Title: LOC_Os03g48480 (Os03g0691400 protein) in Oryza sativa

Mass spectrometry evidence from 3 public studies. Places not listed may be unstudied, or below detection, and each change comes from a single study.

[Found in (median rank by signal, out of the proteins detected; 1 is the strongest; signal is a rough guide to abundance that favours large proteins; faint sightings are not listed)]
- leaf — rank 1600 of 4500 (2 studies, 730 to 2500)
- leaf (Oryza sativa with Magnaporthe oryzae) — rank 1300 of 2300 (1 study)
- shoot (Oryza sativa with Rhizoctonia solani) — rank 2600 of 4300 (1 study)
- shoot — rank 2700 of 4300 (1 study)